Culture supernatant of human U937 cells: necroptosis versus apoptosis at 3 h

U937 human myeloid cells were treated with TNF plus a Smac mimetic, which drives caspase-dependent apoptosis. Alternatively, the same combination was given with the pan-caspase inhibitor IDN-6556, which diverts the cells into necroptosis. Cell-free supernatants of the two death types were compared after 3 hours.

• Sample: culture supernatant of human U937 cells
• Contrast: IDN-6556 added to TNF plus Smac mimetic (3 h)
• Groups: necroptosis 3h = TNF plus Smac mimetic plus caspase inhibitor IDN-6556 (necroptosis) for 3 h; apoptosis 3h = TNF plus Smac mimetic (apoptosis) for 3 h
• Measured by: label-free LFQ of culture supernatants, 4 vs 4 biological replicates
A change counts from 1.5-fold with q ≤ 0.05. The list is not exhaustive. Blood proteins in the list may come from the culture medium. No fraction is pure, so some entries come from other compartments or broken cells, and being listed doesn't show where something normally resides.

Of 2022 proteins compared, 27 were higher and 30 lower in “necroptosis 3h” than in “apoptosis 3h”.

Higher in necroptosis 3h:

| Symbol | Name | Fold |
| --- | --- | --- |
| TFRC | Transferrin receptor protein 1 | 13x |
| IGF2R | Cation-independent mannose-6-phosphate receptor | 11x |
| SORL1 | Sortilin-related receptor | 7x |
| GLG1 | Golgi apparatus protein 1 | 6.4x |
| GLB1 | Beta-galactosidase | 6.1x |
| CTSA | Lysosomal protective protein | 5.2x |
| HEXA | Beta-hexosaminidase subunit alpha | 5x |
| PPT1 | Palmitoyl-protein thioesterase 1 | 4.9x |
| SCPEP1 | Retinoid-inducible serine carboxypeptidase | 4x |
| ILF2 | Interleukin enhancer-binding factor 2 | 3.8x |
| MAN2B1 | Lysosomal alpha-mannosidase | 3.7x |
| PRCP | Lysosomal Pro-X carboxypeptidase | 3x |
| HEXB | Beta-hexosaminidase subunit beta | 3x |
| SNRNP40 | U5 small nuclear ribonucleoprotein 40 kDa protein | 2.9x |
| LRRC59 | Leucine-rich repeat-containing protein 59 | 2.9x |
| ASAH1 | Acid ceramidase | 2.7x |
| GLA | Alpha-galactosidase A | 2.6x |
| CTSC | Dipeptidyl peptidase 1 | 2.6x |
| CTSD | Cathepsin D | 2.5x |
| DDX5 | Probable ATP-dependent RNA helicase DDX5 | 2.1x |
| FEN1 | Flap endonuclease 1 | 2x |
| PRKDC | DNA-dependent protein kinase catalytic subunit | 1.8x |
| HNRNPH1 | Heterogeneous nuclear ribonucleoprotein H | 1.8x |

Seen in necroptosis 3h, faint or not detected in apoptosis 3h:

| Gene name | Protein | Replicates detected |
| --- | --- | --- |
| UBE2D3/UBE2D2 | Ubiquitin-conjugating enzyme E2 D3 | 4/4 |
| FHOD1 | FH1/FH2 domain-containing protein 1 | 4/4 |
| SLC39A14 | Metal cation symporter ZIP14 | 4/4 |
| CREG1 | Protein CREG1 | 4/4 |

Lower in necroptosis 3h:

| Symbol | Protein name | Fold |
| --- | --- | --- |
| H2AZ1/H2AZ2 | Histone H2A.Z | 6.4x |
| H2BC12/H2BC4/H2BC12L | Histone H2B type 1-K | 6.2x |
| H1-5 | Histone H1.5 | 5.5x |
| H3-3A | Histone H3.3 | 4.3x |
| ITM2B | Integral membrane protein 2B | 4.2x |
| HMGN2 | Non-histone chromosomal protein HMG-17 | 4.2x |
| H1-3 | Histone H1.3 | 3.8x |
| APP | Amyloid-beta precursor protein | 3.5x |
| RPS15 | Small ribosomal subunit protein uS19 | 3.5x |
| PTX3 | Pentraxin-related protein PTX3 | 3.4x |
| SHMT2 | Serine hydroxymethyltransferase, mitochondrial | 3.2x |
| DKC1 | H/ACA ribonucleoprotein complex subunit DKC1 | 3.2x |
| CCN3 | CCN family member 3 | 3.1x |
| B2M | Beta-2-microglobulin | 2.9x |
| RPL29 | Large ribosomal subunit protein eL29 | 2.9x |
| ANXA5 | Annexin A5 | 2.9x |
| SRGN | Serglycin | 2.9x |
| GRPEL1 | GrpE protein homolog 1, mitochondrial | 2.7x |
| GLUD1 | Glutamate dehydrogenase 1, mitochondrial | 2.6x |
| QSOX1 | Sulfhydryl oxidase 1 | 2.5x |
| RPL35 | Large ribosomal subunit protein uL29 | 2.5x |
| DLD | Dihydrolipoyl dehydrogenase, mitochondrial | 2.4x |
| IARS2 | Isoleucine--tRNA ligase, mitochondrial | 2.4x |
| RPL19 | Large ribosomal subunit protein eL19 | 2.3x |
| HADH | Hydroxyacyl-coenzyme A dehydrogenase, mitochondrial | 2.3x |
| RPL13 | Large ribosomal subunit protein eL13 | 2.1x |
| IGFBP2 | Insulin-like growth factor-binding protein 2 | 2.1x |
| RPL3 | Large ribosomal subunit protein uL3 | 1.8x |
| RPL8 | Large ribosomal subunit protein uL2 | 1.8x |
| RPL18A | Large ribosomal subunit protein eL20 | 1.7x |

Compared with apoptotic cells, necroptotic cells release more lysosomal enzymes (beta-galactosidase, CTSA, hexosaminidases, PPT1, cathepsins C and D, acid ceramidase) and receptors such as TFRC, IGF2R and SORL1. Apoptotic supernatants instead contain more histones and HMGN2, consistent with the release of nucleosomes from apoptotic cells. The same contrast is seen at 7 hours.